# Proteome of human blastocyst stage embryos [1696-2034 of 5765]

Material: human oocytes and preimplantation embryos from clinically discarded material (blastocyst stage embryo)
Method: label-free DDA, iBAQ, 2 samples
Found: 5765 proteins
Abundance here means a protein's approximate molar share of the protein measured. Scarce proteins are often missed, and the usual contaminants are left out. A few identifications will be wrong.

| Gene name | Share (ppm) | Detected in |
| --- | --- | --- |
| COQ5 | 26 | 2/2 |
| UBAP2L | 26 | 2/2 |
| UBAP2 | 26 | 2/2 |
| MKNK1 | 26 | 2/2 |
| OTULIN | 26 | 2/2 |
| ZDHHC18 | 26 | 2/2 |
| SCRN2 | 26 | 2/2 |
| MEA1 | 26 | 1/2 |
| DHRS11 | 26 | 2/2 |
| GRWD1 | 26 | 2/2 |
| KLHL25 | 26 | 2/2 |
| METAP1 | 26 | 2/2 |
| NUP50 | 26 | 2/2 |
| ASAH1 | 26 | 2/2 |
| TSPYL2 | 26 | 2/2 |
| DYNC1LI1 | 25 | 2/2 |
| CCAR2 | 25 | 2/2 |
| LAMTOR3 | 25 | 2/2 |
| KIF4A | 25 | 2/2 |
| CPPED1 | 25 | 2/2 |
| LUC7L3 | 25 | 2/2 |
| RARS1 | 25 | 2/2 |
| GTF2A2 | 25 | 2/2 |
| HDLBP | 25 | 2/2 |
| LAMC1 | 25 | 2/2 |
| ASL | 25 | 2/2 |
| PRPF8 | 25 | 2/2 |
| WDR5 | 25 | 2/2 |
| ELAVL1 | 25 | 2/2 |
| CEP78 | 25 | 2/2 |
| GLG1 | 25 | 2/2 |
| RNF214 | 25 | 2/2 |
| MAP3K20 | 25 | 2/2 |
| MT-CO2 | 25 | 2/2 |
| GABRB3/GABRB1/GABRB2 | 25 | 2/2 |
| ADD2 | 25 | 2/2 |
| PISD | 25 | 2/2 |
| EPN1 | 25 | 2/2 |
| CYRIB | 25 | 2/2 |
| MGST3 | 25 | 2/2 |
| CSTF2T | 25 | 2/2 |
| PPP4C | 25 | 2/2 |
| LGR4 | 25 | 2/2 |
| ACAD8 | 25 | 2/2 |
| NUP93 | 25 | 2/2 |
| VPS4B | 25 | 2/2 |
| USP9X | 25 | 2/2 |
| TIPRL | 25 | 2/2 |
| CLINT1 | 25 | 2/2 |
| CSDE1 | 25 | 2/2 |
| GLOD4 | 25 | 2/2 |
| RAB18 | 25 | 2/2 |
| SDHAF3 | 25 | 1/2 |
| IMPDH1 | 25 | 2/2 |
| TSKU | 25 | 2/2 |
| COPS3 | 25 | 2/2 |
| GMDS | 24 | 2/2 |
| MPI | 24 | 2/2 |
| KTN1 | 24 | 2/2 |
| DTNBP1 | 24 | 2/2 |
| TCOF1 | 24 | 2/2 |
| PTRH2 | 24 | 2/2 |
| ATL3 | 24 | 2/2 |
| HPCAL1/HPCA | 24 | 2/2 |
| PLIN2 | 24 | 2/2 |
| NDUFV2 | 24 | 1/2 |
| F11R | 24 | 2/2 |
| IQGAP2 | 24 | 2/2 |
| ZC3H15 | 24 | 2/2 |
| CEBPZ | 24 | 2/2 |
| MBOAT1 | 24 | 2/2 |
| STMN2 | 24 | 1/2 |
| CTNNB1 | 24 | 2/2 |
| SCD | 24 | 2/2 |
| DMAC1 | 24 | 2/2 |
| EMC8 | 24 | 2/2 |
| IFT27 | 24 | 1/2 |
| CDC73 | 24 | 2/2 |
| ARL15 | 24 | 1/2 |
| DBF4 | 24 | 2/2 |
| STX3 | 24 | 2/2 |
| RAB6B | 24 | 2/2 |
| CYP2S1 | 24 | 2/2 |
| DNAJC19 | 24 | 2/2 |
| SMIM12 | 24 | 2/2 |
| DDX51 | 24 | 2/2 |
| SDHB | 24 | 2/2 |
| NUF2 | 24 | 2/2 |
| NUP85 | 23 | 2/2 |
| NUDT4 | 23 | 2/2 |
| HLA-C | 23 | 2/2 |
| ELAC2 | 23 | 2/2 |
| TMEM102 | 23 | 2/2 |
| ATAD3C | 23 | 1/2 |
| TCHP | 23 | 2/2 |
| GSTO1 | 23 | 2/2 |
| USP7 | 23 | 2/2 |
| NEPRO | 23 | 2/2 |
| NAA10 | 23 | 2/2 |
| C11orf98 | 23 | 2/2 |
| CSTF2 | 23 | 2/2 |
| MRI1 | 23 | 1/2 |
| TADA2B | 23 | 2/2 |
| CALB1 | 23 | 2/2 |
| DHX30 | 23 | 2/2 |
| CDC34 | 23 | 2/2 |
| LCT | 23 | 2/2 |
| NEFM | 23 | 2/2 |
| PGRMC1 | 23 | 1/2 |
| NSUN2 | 23 | 2/2 |
| MINPP1 | 23 | 2/2 |
| DGUOK | 23 | 2/2 |
| UFC1 | 23 | 1/2 |
| CCZ1/CCZ1B | 23 | 2/2 |
| TBCE | 23 | 2/2 |
| PRPF31 | 23 | 2/2 |
| TUBB3 | 23 | 2/2 |
| SERPINB9 | 23 | 2/2 |
| POLR2E | 23 | 2/2 |
| SQLE | 23 | 2/2 |
| SAMHD1 | 23 | 2/2 |
| C1orf50 | 23 | 2/2 |
| ACTL6A | 22 | 2/2 |
| RAB43 | 22 | 2/2 |
| TUBD1 | 22 | 2/2 |
| TIMM29 | 22 | 2/2 |
| MRM3 | 22 | 2/2 |
| SRP19 | 22 | 2/2 |
| SURF4 | 22 | 2/2 |
| MANF | 22 | 2/2 |
| PHF14 | 22 | 2/2 |
| SLC31A1 | 22 | 1/2 |
| SAAL1 | 22 | 1/2 |
| RANBP17 | 22 | 2/2 |
| PRKX/PRKY | 22 | 2/2 |
| NPM3 | 22 | 2/2 |
| RFC4 | 22 | 2/2 |
| OSTF1 | 22 | 2/2 |
| NUP107 | 22 | 2/2 |
| ANPEP | 22 | 2/2 |
| PUS1 | 22 | 2/2 |
| TPD52 | 22 | 2/2 |
| JRK | 22 | 2/2 |
| PYCR2 | 22 | 2/2 |
| HPS6 | 22 | 2/2 |
| SGF29 | 22 | 2/2 |
| EHD4 | 22 | 2/2 |
| BZW1 | 22 | 2/2 |
| MORF4L1 | 22 | 2/2 |
| FAM98A | 22 | 2/2 |
| ARF4 | 22 | 2/2 |
| UFD1 | 22 | 2/2 |
| NPLOC4 | 22 | 2/2 |
| FGF1 | 22 | 2/2 |
| PRRC1 | 22 | 2/2 |
| CAPRIN1 | 22 | 2/2 |
| PLEKHA6 | 22 | 2/2 |
| GOLGA5 | 22 | 2/2 |
| PRMT5 | 22 | 2/2 |
| RRAGA | 22 | 2/2 |
| C3orf33 | 22 | 2/2 |
| DDX49 | 21 | 2/2 |
| ATAD1 | 21 | 2/2 |
| RAD9A | 21 | 2/2 |
| FAM98B | 21 | 2/2 |
| PQBP1 | 21 | 1/2 |
| PPIL1 | 21 | 2/2 |
| SH2B2 | 21 | 1/2 |
| CDK16 | 21 | 2/2 |
| FDFT1 | 21 | 2/2 |
| DSG2 | 21 | 2/2 |
| VGLL4 | 21 | 2/2 |
| CUL1 | 21 | 2/2 |
| NCOA5 | 21 | 2/2 |
| KDM6A | 21 | 2/2 |
| ZFP64 | 21 | 1/2 |
| IGF2BP2 | 21 | 2/2 |
| ZMYND8 | 21 | 2/2 |
| RBM47 | 21 | 2/2 |
| TATDN1 | 21 | 2/2 |
| FAR1 | 21 | 2/2 |
| SLC25A12 | 21 | 2/2 |
| SLC25A22 | 21 | 2/2 |
| EIF4G2 | 21 | 2/2 |
| MOGS | 21 | 2/2 |
| ERAL1 | 21 | 1/2 |
| AARS1 | 21 | 2/2 |
| PPP1R11 | 21 | 1/2 |
| AGPS | 21 | 2/2 |
| STX1B | 21 | 1/2 |
| MLEC | 21 | 2/2 |
| MARCHF6 | 21 | 1/2 |
| YIPF5 | 21 | 1/2 |
| SNRNP40 | 21 | 2/2 |
| CEP89 | 21 | 2/2 |
| CCNA2 | 21 | 2/2 |
| SNW1 | 21 | 2/2 |
| SMARCAD1 | 21 | 2/2 |
| CTPS1 | 21 | 2/2 |
| TXLNA | 21 | 2/2 |
| TROAP | 21 | 2/2 |
| CIAO1 | 21 | 2/2 |
| M6PR | 21 | 1/2 |
| CASP6 | 21 | 2/2 |
| EIF4EBP1 | 21 | 1/2 |
| SRCIN1 | 21 | 2/2 |
| ABHD18 | 20 | 2/2 |
| RAB5B | 20 | 1/2 |
| ATP6V1H | 20 | 2/2 |
| NDUFAF4 | 20 | 2/2 |
| PIP4K2C | 20 | 2/2 |
| HCCS | 20 | 2/2 |
| PDXDC1 | 20 | 2/2 |
| PARD6B | 20 | 2/2 |
| NDUFC2/NDUFC2-KCTD14 | 20 | 2/2 |
| CHLSN | 20 | 2/2 |
| BCL2L13 | 20 | 2/2 |
| MGME1 | 20 | 2/2 |
| MTERF3 | 20 | 2/2 |
| SLAIN2 | 20 | 2/2 |
| CAMKV | 20 | 2/2 |
| C17orf75 | 20 | 1/2 |
| TACC3 | 20 | 2/2 |
| MYH14 | 20 | 2/2 |
| MTHFD1L | 20 | 2/2 |
| ATP1B1 | 20 | 2/2 |
| RPS6KA1 | 20 | 2/2 |
| SSNA1 | 20 | 2/2 |
| PODXL | 20 | 2/2 |
| GNG5 | 20 | 1/2 |
| CPNE1 | 20 | 2/2 |
| GOLT1B | 20 | 1/2 |
| PROSER1 | 20 | 2/2 |
| NDUFB3 | 20 | 2/2 |
| BAIAP2L1 | 20 | 2/2 |
| SMN1 | 20 | 2/2 |
| RRBP1 | 19 | 2/2 |
| SGTA | 19 | 2/2 |
| IFT88 | 19 | 1/2 |
| DIXDC1 | 19 | 2/2 |
| FGFR4 | 19 | 2/2 |
| CRELD2 | 19 | 2/2 |
| FASTKD2 | 19 | 2/2 |
| APOO | 19 | 2/2 |
| GNL1 | 19 | 2/2 |
| SRSF11 | 19 | 2/2 |
| UBL4A | 19 | 2/2 |
| TLR2 | 19 | 2/2 |
| AARS2 | 19 | 2/2 |
| RCOR1 | 19 | 2/2 |
| MSH3 | 19 | 2/2 |
| HID1 | 19 | 2/2 |
| PLEC | 19 | 2/2 |
| UCHL5 | 19 | 2/2 |
| NDUFS8 | 19 | 2/2 |
| APP | 19 | 2/2 |
| VSNL1 | 19 | 2/2 |
| MARK1 | 19 | 2/2 |
| KLHDC7A | 19 | 2/2 |
| CCDC134 | 19 | 1/2 |
| TFB2M | 19 | 2/2 |
| GCFC2 | 19 | 2/2 |
| RACGAP1 | 19 | 2/2 |
| HMBOX1 | 19 | 2/2 |
| PNN | 19 | 2/2 |
| SLC25A26 | 19 | 2/2 |
| MTFP1 | 19 | 2/2 |
| FAF2 | 19 | 2/2 |
| FTSJ1 | 19 | 2/2 |
| NOTCH3 | 19 | 1/2 |
| ARMC1 | 19 | 2/2 |
| EPPK1 | 19 | 2/2 |
| RABGAP1L | 19 | 1/2 |
| MTA2 | 19 | 2/2 |
| RAB5A | 19 | 2/2 |
| AIP | 19 | 2/2 |
| SCAMP2 | 19 | 2/2 |
| MRPL10 | 19 | 2/2 |
| PEA15 | 19 | 1/2 |
| CHID1 | 19 | 2/2 |
| RAB35 | 19 | 2/2 |
| ZNF625 | 19 | 2/2 |
| SCCPDH | 19 | 2/2 |
| NAA50 | 19 | 2/2 |
| SEPTIN11 | 19 | 2/2 |
| RRP8 | 19 | 2/2 |
| RAB15 | 19 | 2/2 |
| MDN1 | 19 | 2/2 |
| NAPRT | 19 | 2/2 |
| SRGAP1 | 19 | 2/2 |
| SF3B2 | 19 | 2/2 |
| PMVK | 19 | 2/2 |
| NSA2 | 19 | 2/2 |
| NUDT11 | 19 | 2/2 |
| LUC7L2 | 19 | 2/2 |
| ARHGEF39 | 19 | 2/2 |
| CCAR1 | 19 | 2/2 |
| NUP35 | 19 | 2/2 |
| DR1 | 19 | 2/2 |
| PDPR | 19 | 2/2 |
| SRP72 | 19 | 2/2 |
| ARHGAP8 | 19 | 2/2 |
| SARDH | 19 | 2/2 |
| REPS1 | 19 | 2/2 |
| NTMT1 | 18 | 1/2 |
| ADPGK | 18 | 2/2 |
| AK3 | 18 | 1/2 |
| MSH2 | 18 | 2/2 |
| TAF6L | 18 | 2/2 |
| RAB33A | 18 | 2/2 |
| CCDC12 | 18 | 2/2 |
| PAK1 | 18 | 2/2 |
| CLUH | 18 | 2/2 |
| ACAD9 | 18 | 2/2 |
| UBE2H | 18 | 2/2 |
| TGM2 | 18 | 2/2 |
| ALAD | 18 | 2/2 |
| CDK7 | 18 | 2/2 |
| AKAP1 | 18 | 2/2 |
| HDGFL3 | 18 | 2/2 |
| ANO10 | 18 | 2/2 |
| VWA8 | 18 | 2/2 |
| PRPF40A | 18 | 2/2 |
| RTN1 | 18 | 2/2 |
| SRRM1 | 18 | 2/2 |
| THTPA | 18 | 2/2 |
| YOD1 | 18 | 2/2 |
| INTS9 | 18 | 2/2 |
| POR | 18 | 2/2 |
| ACIN1 | 18 | 2/2 |
| PPP1R8 | 18 | 2/2 |
| ATP6V1D | 18 | 2/2 |
| BCS1L | 18 | 2/2 |
| NIF3L1 | 18 | 2/2 |
| RNLS | 18 | 2/2 |
| TFAM | 18 | 2/2 |
| SH3GLB1 | 18 | 2/2 |
| TEX10 | 18 | 2/2 |
| NCOR1 | 18 | 2/2 |